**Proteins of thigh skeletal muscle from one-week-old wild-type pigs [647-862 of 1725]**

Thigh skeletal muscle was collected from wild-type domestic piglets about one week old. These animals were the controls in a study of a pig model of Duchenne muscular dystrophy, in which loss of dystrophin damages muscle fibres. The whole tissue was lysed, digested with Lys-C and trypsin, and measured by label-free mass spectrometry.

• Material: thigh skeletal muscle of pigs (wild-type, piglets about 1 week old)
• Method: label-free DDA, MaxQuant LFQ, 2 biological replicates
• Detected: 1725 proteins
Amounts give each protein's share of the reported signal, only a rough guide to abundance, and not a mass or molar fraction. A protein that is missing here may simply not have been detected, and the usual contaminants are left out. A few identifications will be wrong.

| Rank | Gene or accession | Description | Abundance (ppm) | Detected in |
| --- | --- | --- | --- | --- |
| 647 | XP_020955330.1 | serpin A3-8 | 53 | 2/2 |
| 648 | NP_001127815.1 | actin-related protein 3 | 53 | 2/2 |
| 649 | XP_001928742.1 | coatomer subunit alpha isoform X2 | 53 | 2/2 |
| 650 | NP_001124205.1 | adenylosuccinate lyase | 53 | 2/2 |
| 651 | XP_020947093.1 | serine hydrolase-like protein 2 isoform X2 | 53 | 2/2 |
| 652 | NP_999111.1 | four and a half LIM domains protein 3 | 53 | 2/2 |
| 653 | XP_020927281.1 | programmed cell death 6-interacting protein isoform X2 | 53 | 2/2 |
| 654 | XP_003127458.1 | NADH dehydrogenase | 53 | 2/2 |
| 655 | XP_005660730.1 | barrier-to-autointegration factor | 53 | 2/2 |
| 656 | NP_001231864.1 | transaldolase | 53 | 2/2 |
| 657 | XP_020939854.1 | junctional sarcoplasmic reticulum protein 1 | 52 | 2/2 |
| 658 | HMGB2 | High mobility group protein B2 | 52 | 2/2 |
| 659 | QDPR | Dihydropteridine reductase | 52 | 2/2 |
| 660 | XP_001925861.1 | calcium uniporter protein, mitochondrial isoform X1 | 52 | 2/2 |
| 661 | XP_001928782.2 | 26S protease regulatory subunit 10B | 52 | 2/2 |
| 662 | XP_005662358.1 | fumarylacetoacetate hydrolase domain-containing protein 2 | 52 | 2/2 |
| 663 | XP_003356047.1 | protein arginine N-methyltransferase 1 isoform X2 | 52 | 2/2 |
| 664 | XP_013854793.2 | dnaJ homolog subfamily B member 4 isoform X1 | 52 | 2/2 |
| 665 | XP_020930257.1 | septin-2 isoform X2 | 51 | 2/2 |
| 666 | XP_020945990.1 | kynurenine--oxoglutarate transaminase 3 isoform X4 | 51 | 2/2 |
| 667 | XP_020945693.1 | ras-related protein Rap-1A isoform X1 | 51 | 2/2 |
| 668 | XP_020956054.1 | ecto-ADP-ribosyltransferase 3 isoform X2 | 51 | 2/2 |
| 669 | XP_020950448.1 | myosin-14 isoform X6 | 51 | 2/2 |
| 670 | XP_020942084.1 | major vault protein | 51 | 2/2 |
| 671 | XP_005669190.1 | myb-binding protein 1A isoform X2 | 51 | 2/2 |
| 672 | XP_020949745.1 | tubulin polymerization-promoting protein family member 3 | 51 | 2/2 |
| 673 | XP_001925937.3 | 26S proteasome non-ATPase regulatory subunit 1 | 51 | 2/2 |
| 674 | XP_013835339.1 | voltage-dependent L-type calcium channel subunit beta-1 isoform X4 | 50 | 2/2 |
| 675 | XP_020938694.1 | smoothelin-like protein 1 | 50 | 2/2 |
| 676 | XP_013853732.2 | phosphorylase b kinase regulatory subunit beta isoform X2 | 50 | 2/2 |
| 677 | NP_001137594.1 | alpha-sarcoglycan precursor | 50 | 2/2 |
| 678 | XP_003121807.3 | acidic leucine-rich nuclear phosphoprotein 32 family member A | 50 | 2/2 |
| 679 | XP_020923847.1 | transketolase isoform X1 | 50 | 2/2 |
| 680 | NP_001172061.2 | leukotriene A-4 hydrolase | 50 | 2/2 |
| 681 | NP_001230998.1 | 60S ribosomal protein L13a isoform 2 | 50 | 2/2 |
| 682 | PLG | Plasminogen | 49 | 2/2 |
| 683 | XP_001927300.5 | A-kinase anchor protein 12 | 49 | 2/2 |
| 684 | XP_003127335.2 | sarcoplasmic reticulum histidine-rich calcium-binding protein | 49 | 2/2 |
| 685 | XP_020954121.1 | chloride intracellular channel protein 1 | 49 | 2/2 |
| 686 | XP_020931513.1 | NADH dehydrogenase | 49 | 2/2 |
| 687 | RPL35 | Large ribosomal subunit protein uL29 | 49 | 2/2 |
| 688 | NP_001231397.1 | proteasome subunit alpha type-4 | 48 | 2/2 |
| 689 | XP_005669508.1 | tetranectin | 48 | 2/2 |
| 690 | NP_001231937.1 | 26S protease regulatory subunit 7 | 48 | 2/2 |
| 691 | NP_001230581.1 | proteasome subunit alpha type-7 | 47 | 2/2 |
| 692 | NP_001137188.1 | dual specificity mitogen-activated protein kinase kinase 1 | 47 | 2/2 |
| 693 | XP_005657832.1 | septin-7 isoform X5 | 47 | 2/2 |
| 694 | XP_013841614.1 | E3 ubiquitin-protein ligase HUWE1 isoform X11 | 47 | 2/2 |
| 695 | XP_020945146.1 | 4-trimethylaminobutyraldehyde dehydrogenase isoform X2 | 47 | 2/2 |
| 696 | XP_005665516.1 | cytochrome b-c1 complex subunit 6, mitochondrial isoform X1 | 47 | 1/2 |
| 697 | XP_005660829.1 | neutral alpha-glucosidase AB isoform X3 | 47 | 2/2 |
| 698 | XP_020920163.1 | voltage-dependent L-type calcium channel subunit alpha-1S | 47 | 2/2 |
| 699 | XP_020926311.1 | glutamine--tRNA ligase | 47 | 2/2 |
| 700 | XP_020956816.1 | LIM and calponin homology domains-containing protein 1 | 47 | 2/2 |
| 701 | XP_003483030.1 | eukaryotic translation initiation factor 1 | 47 | 2/2 |
| 702 | NP_001231853.1 | NADH dehydrogenase | 46 | 2/2 |
| 703 | NP_001231793.1 | mitochondrial pyruvate carrier 1 | 46 | 2/2 |
| 704 | XP_020937308.1 | cysteine-rich protein 2 isoform X2 | 46 | 2/2 |
| 705 | XP_020931439.1 | glycerol-3-phosphate dehydrogenase, mitochondrial isoform X3 | 46 | 2/2 |
| 706 | XP_020921119.1 | gamma-sarcoglycan isoform X7 | 46 | 2/2 |
| 707 | XP_020957938.1 | platelet glycoprotein 4 isoform X2 | 46 | 2/2 |
| 708 | NP_001090953.1 | cytochrome c oxidase subunit 7A2, mitochondrial | 46 | 1/2 |
| 709 | XP_001929053.1 | putative acyl-coenzyme A thioesterase 6 | 45 | 2/2 |
| 710 | XP_003129144.1 | septin-11 isoform X6 | 45 | 2/2 |
| 711 | NP_001123430.1 | antithrombin-III precursor | 45 | 2/2 |
| 712 | DCTN2 | Dynactin subunit 2 | 45 | 2/2 |
| 713 | NP_001171999.1 | ran-specific GTPase-activating protein | 45 | 2/2 |
| 714 | NP_001230377.1 | eukaryotic translation initiation factor 4H isoform 2 | 45 | 2/2 |
| 715 | XP_001924364.2 | C-1-tetrahydrofolate synthase, cytoplasmic isoform X1 | 45 | 2/2 |
| 716 | XP_020926968.1 | mitochondrial import receptor subunit TOM70 | 45 | 2/2 |
| 717 | XP_020944172.1 | capZ-interacting protein isoform X1 | 45 | 2/2 |
| 718 | XP_020939239.1 | trimeric intracellular cation channel type A | 45 | 2/2 |
| 719 | XP_020951690.1 | tubulin beta-6 chain | 44 | 2/2 |
| 720 | XP_020943143.1 | exportin-1 isoform X1 | 44 | 2/2 |
| 721 | XP_003357777.1 | cytoplasmic aconitate hydratase | 44 | 2/2 |
| 722 | XP_005667226.2 | mth938 domain-containing protein | 44 | 2/2 |
| 723 | XP_020927854.1 | nebulin-related-anchoring protein isoform X7 | 43 | 2/2 |
| 724 | XP_020927370.1 | protein-cysteine N-palmitoyltransferase HHAT-like protein isoform X3 | 43 | 2/2 |
| 725 | XP_003359292.1 | 40S ribosomal protein S24 isoform X5 | 43 | 2/2 |
| 726 | XP_003124094.3 | NADH dehydrogenase | 43 | 2/2 |
| 727 | XP_020922632.1 | membrane primary amine oxidase | 43 | 2/2 |
| 728 | XP_020940040.1 | PDZ and LIM domain protein 7 isoform X6 | 43 | 2/2 |
| 729 | XP_001928912.1 | alpha-centractin | 43 | 2/2 |
| 730 | EIF2S3 | Eukaryotic translation initiation factor 2 subunit 3 | 42 | 2/2 |
| 731 | XP_005660979.1 | 26S protease regulatory subunit 6A isoform X2 | 42 | 2/2 |
| 732 | XP_020928882.1 | CDGSH iron-sulfur domain-containing protein 1 | 42 | 2/2 |
| 733 | NP_001137400.1 | xin actin-binding repeat-containing protein 1 | 42 | 2/2 |
| 734 | XP_005671982.1 | lupus La protein | 42 | 2/2 |
| 735 | NP_001138314.1 | NADH dehydrogenase | 42 | 2/2 |
| 736 | NP_001230622.1 | heterogeneous nuclear ribonucleoproteins C1/C2 isoform 1 | 42 | 2/2 |
| 737 | XP_003125697.1 | dermatopontin | 42 | 2/2 |
| 738 | XP_003357724.1 | cysteine and glycine-rich protein 1 | 42 | 2/2 |
| 739 | XP_020927548.1 | saposin-B-Val isoform X5 | 41 | 2/2 |
| 740 | S100A6 | Protein S100-A6 | 41 | 2/2 |
| 741 | XP_020922114.1 | 39S ribosomal protein L12, mitochondrial isoform X2 | 41 | 2/2 |
| 742 | XP_003480823.2 | NADH dehydrogenase | 41 | 2/2 |
| 743 | XP_003121981.4 | phosphoglucomutase-like protein 5 | 41 | 2/2 |
| 744 | XP_020927169.1 | ATP-dependent 6-phosphofructokinase, liver type | 41 | 2/2 |
| 745 | F2 | Prothrombin | 41 | 2/2 |
| 746 | RPS15 | Small ribosomal subunit protein uS19 | 41 | 2/2 |
| 747 | XP_001926000.1 | MICOS complex subunit MIC27 isoform X1 | 41 | 2/2 |
| 748 | XP_020955819.1 | thioredoxin domain-containing protein 5 | 40 | 2/2 |
| 749 | MT-ND2 | NADH-ubiquinone oxidoreductase chain 2 | 40 | 2/2 |
| 750 | NP_001231080.1 | 26S protease regulatory subunit 4 | 40 | 2/2 |
| 751 | XP_020921673.1 | eukaryotic initiation factor 4A-I isoform X1 | 40 | 2/2 |
| 752 | XP_001925038.3 | myelin protein P0 | 40 | 2/2 |
| 753 | XP_003483483.2 | 2-methoxy-6-polyprenyl-1,4-benzoquinol methylase, mitochondrial | 40 | 2/2 |
| 754 | XP_003130369.3 | calcyclin-binding protein isoform X1 | 40 | 2/2 |
| 755 | XP_020956013.1 | LETM1 and EF-hand domain-containing protein 1, mitochondrial isoform X2 | 40 | 2/2 |
| 756 | XP_020924419.1 | dystroglycan | 40 | 2/2 |
| 757 | CTSB | Cathepsin B | 40 | 2/2 |
| 758 | XP_005652497.1 | serum deprivation-response protein | 40 | 2/2 |
| 759 | XP_003122917.2 | pyruvate dehydrogenase protein X component, mitochondrial | 39 | 2/2 |
| 760 | XP_013834519.2 | importin-7 isoform X1 | 39 | 2/2 |
| 761 | XP_020943481.1 | ATP-dependent RNA helicase DDX1 | 39 | 2/2 |
| 762 | XP_020930538.1 | striated muscle preferentially expressed protein kinase | 39 | 2/2 |
| 763 | XP_020936002.1 | ribosomal protein S6 kinase alpha-3 isoform X1 | 39 | 2/2 |
| 764 | XP_001928729.1 | malectin | 39 | 2/2 |
| 765 | XP_003126763.1 | NADH dehydrogenase | 39 | 2/2 |
| 766 | CKB | Creatine kinase B-type | 39 | 2/2 |
| 767 | ITGB1BP2 | Integrin beta-1-binding protein 2 | 39 | 2/2 |
| 768 | NP_001138398.2 | proteasome subunit beta type-6 | 38 | 2/2 |
| 769 | XP_003134070.2 | 28S ribosomal protein S36, mitochondrial | 38 | 2/2 |
| 770 | AHCY | Adenosylhomocysteinase | 38 | 2/2 |
| 771 | XP_020923109.1 | 26S proteasome non-ATPase regulatory subunit 11 | 38 | 2/2 |
| 772 | XP_020946001.1 | N(G),N(G)-dimethylarginine dimethylaminohydrolase 1 isoform X1 | 38 | 2/2 |
| 773 | NP_001233132.1 | ATP-dependent RNA helicase DDX3X | 38 | 2/2 |
| 774 | NP_001230825.1 | glutaredoxin-3 | 38 | 2/2 |
| 775 | PHGDH | D-3-phosphoglycerate dehydrogenase | 38 | 2/2 |
| 776 | ROCK2 | Rho-associated protein kinase 2 | 37 | 1/2 |
| 777 | XP_013852605.1 | selenium-binding protein 1 isoform X4 | 37 | 2/2 |
| 778 | NP_001231616.1 | 60S ribosomal protein L36 | 37 | 1/2 |
| 779 | XP_003481932.1 | basal cell adhesion molecule isoform X1 | 37 | 2/2 |
| 780 | XP_001924678.3 | hepatoma-derived growth factor isoform X2 | 37 | 2/2 |
| 781 | NP_001231205.1 | thioredoxin-like protein 1 | 37 | 2/2 |
| 782 | OXCT1 | Succinyl-CoA:3-ketoacid coenzyme A transferase 1, mitochondrial | 37 | 2/2 |
| 783 | NP_001107759.1 | beta-sarcoglycan | 37 | 2/2 |
| 784 | NP_001230350.1 | ATP-dependent (S)-NAD(P)H-hydrate dehydratase isoform 1 | 37 | 2/2 |
| 785 | XP_020941922.1 | mitochondrial fission 1 protein | 37 | 2/2 |
| 786 | XP_020920404.1 | supervillin isoform X1 | 37 | 2/2 |
| 787 | XP_005670197.1 | 60S ribosomal protein L35a | 36 | 2/2 |
| 788 | XP_013832923.1 | acyl-coenzyme A thioesterase 13 isoform X1 | 36 | 2/2 |
| 789 | CFB | Complement factor B | 36 | 2/2 |
| 790 | XP_013854647.1 | polyadenylate-binding protein 4 isoform X11 | 36 | 2/2 |
| 791 | COPS4 | COP9 signalosome complex subunit 4 | 36 | 2/2 |
| 792 | XP_001928025.1 | proteasome subunit alpha type-3 | 36 | 2/2 |
| 793 | XP_020956467.1 | wolframin | 36 | 2/2 |
| 794 | XP_005664745.1 | branched-chain-amino-acid aminotransferase, mitochondrial isoform X7 | 36 | 2/2 |
| 795 | XP_020918614.1 | hypoxia up-regulated protein 1 isoform X7 | 36 | 2/2 |
| 796 | XP_005655861.2 | programmed cell death protein 5 | 36 | 2/2 |
| 797 | NP_999504.1 | dnaJ homolog subfamily A member 4 | 36 | 2/2 |
| 798 | MICOS13 | MICOS complex subunit MIC13 | 36 | 2/2 |
| 799 | XP_001929185.1 | eukaryotic translation initiation factor 2 subunit 2 | 36 | 2/2 |
| 800 | XP_020947486.1 | serine hydroxymethyltransferase, mitochondrial | 36 | 2/2 |
| 801 | XP_020945028.1 | acyl-protein thioesterase 1 | 35 | 2/2 |
| 802 | MT-ATP8 | ATP synthase F(0) complex subunit 8 | 35 | 2/2 |
| 803 | NP_001231936.1 | basic leucine zipper and W2 domain-containing protein 2 | 35 | 2/2 |
| 804 | NP_001182307.1 | valine--tRNA ligase | 35 | 2/2 |
| 805 | MT-ND4 | NADH-ubiquinone oxidoreductase chain 4 | 35 | 2/2 |
| 806 | XP_003131544.1 | 26S proteasome non-ATPase regulatory subunit 3 | 35 | 2/2 |
| 807 | XP_005665953.2 | 40S ribosomal protein S10 isoform X1 | 35 | 2/2 |
| 808 | XP_013850523.2 | alpha-aminoadipic semialdehyde dehydrogenase | 35 | 2/2 |
| 809 | XP_003132451.1 | histone H1x | 35 | 2/2 |
| 810 | NP_001132944.1 | proteasome subunit alpha type-6 | 35 | 2/2 |
| 811 | NAMPT | Nicotinamide phosphoribosyltransferase | 35 | 2/2 |
| 812 | XP_020945963.1 | ubiquinone biosynthesis O-methyltransferase, mitochondrial isoform X2 | 35 | 2/2 |
| 813 | XP_020923132.1 | proteasome-associated protein ECM29 homolog isoform X4 | 35 | 2/2 |
| 814 | XP_001926739.2 | ras-related protein Rab-2A | 35 | 2/2 |
| 815 | PSMC5 | 26S proteasome regulatory subunit 8 | 35 | 2/2 |
| 816 | XP_001926746.1 | transmembrane emp24 domain-containing protein 10 | 34 | 2/2 |
| 817 | XP_020940149.1 | thrombospondin-4 | 34 | 2/2 |
| 818 | XP_020951248.1 | chloride intracellular channel protein 4 | 34 | 2/2 |
| 819 | NP_001231804.1 | ras-related protein Rab-11B | 34 | 2/2 |
| 820 | ITIH1 | Inter-alpha-trypsin inhibitor heavy chain H1 | 34 | 2/2 |
| 821 | XP_003132080.1 | fatty aldehyde dehydrogenase isoform X2 | 34 | 2/2 |
| 822 | XP_020930478.1 | phenylalanine--tRNA ligase beta subunit isoform X1 | 34 | 2/2 |
| 823 | XP_020944848.1 | junctophilin-1 | 34 | 2/2 |
| 824 | XP_020933179.1 | junctophilin-2 | 34 | 2/2 |
| 825 | XP_020929649.1 | angiotensinogen | 34 | 2/2 |
| 826 | NP_001231183.1 | ras-related protein Rab-5C | 33 | 2/2 |
| 827 | XP_003359859.2 | transportin-1 isoform X2 | 33 | 2/2 |
| 828 | XP_020932442.1 | perilipin-5 isoform X1 | 33 | 2/2 |
| 829 | XP_020921548.1 | tripeptidyl-peptidase 2 isoform X7 | 33 | 2/2 |
| 830 | XP_013854105.1 | reticulocalbin-3 | 33 | 2/2 |
| 831 | XP_020950042.1 | 26S protease regulatory subunit 6B | 33 | 2/2 |
| 832 | XP_020934292.1 | staphylococcal nuclease domain-containing protein 1 | 33 | 2/2 |
| 833 | XP_020952292.1 | glutathione peroxidase 7 | 33 | 2/2 |
| 834 | NP_001231288.1 | tripartite motif-containing protein 54 | 33 | 2/2 |
| 835 | NP_001106165.1 | heterogeneous nuclear ribonucleoprotein A/B | 33 | 2/2 |
| 836 | XP_013835617.1 | glyoxalase domain-containing protein 4 | 33 | 2/2 |
| 837 | NP_001231189.1 | arginine--tRNA ligase, cytoplasmic | 33 | 2/2 |
| 838 | NP_001182263.1 | ELAV-like protein 1 | 33 | 2/2 |
| 839 | NP_001032810.1 | cathepsin D precursor | 33 | 2/2 |
| 840 | SPARC | SPARC | 33 | 2/2 |
| 841 | NP_001230874.1 | heat shock protein 75 kDa, mitochondrial | 32 | 2/2 |
| 842 | XP_020921804.1 | AP-2 complex subunit beta isoform X2 | 32 | 2/2 |
| 843 | NP_001302707.1 | PDZ and LIM domain protein 1 | 32 | 2/2 |
| 844 | XP_020940689.1 | synaptopodin | 32 | 2/2 |
| 845 | XP_020942490.1 | hydroxyacylglutathione hydrolase, mitochondrial isoform X8 | 32 | 2/2 |
| 846 | XP_003354827.1 | prenylcysteine oxidase 1 | 32 | 2/2 |
| 847 | XP_020920464.1 | kinesin-1 heavy chain | 32 | 2/2 |
| 848 | XP_013854580.1 | histone-binding protein RBBP4 | 32 | 2/2 |
| 849 | XP_013838560.1 | small nuclear ribonucleoprotein Sm D3 isoform X1 | 32 | 2/2 |
| 850 | NP_001161113.1 | copper transport protein ATOX1 | 32 | 2/2 |
| 851 | XP_020922930.1 | dynein light chain 2, cytoplasmic | 32 | 2/2 |
| 852 | NP_001230363.1 | tubulin beta-2B chain | 32 | 2/2 |
| 853 | XP_003123248.1 | mitochondrial import inner membrane translocase subunit TIM44 | 31 | 2/2 |
| 854 | XP_020943699.1 | eukaryotic translation initiation factor 3 subunit C | 31 | 2/2 |
| 855 | XP_003483480.1 | endoplasmic reticulum resident protein 29 | 31 | 2/2 |
| 856 | XP_020935071.1 | RNA-binding motif protein, X chromosome isoform X1 | 31 | 2/2 |
| 857 | NP_001172062.1 | ubiquitin-conjugating enzyme E2 L3 | 31 | 2/2 |
| 858 | XP_020949905.1 | vacuolar protein sorting-associated protein 35 | 31 | 2/2 |
| 859 | XP_020921780.1 | glyoxylate reductase/hydroxypyruvate reductase | 31 | 2/2 |
| 860 | NP_001231313.1 | alpha-soluble NSF attachment protein | 31 | 2/2 |
| 861 | RPS26 | Small ribosomal subunit protein eS26 | 31 | 1/2 |
| 862 | XP_020938452.1 | dipeptidyl peptidase 3 isoform X3 | 31 | 2/2 |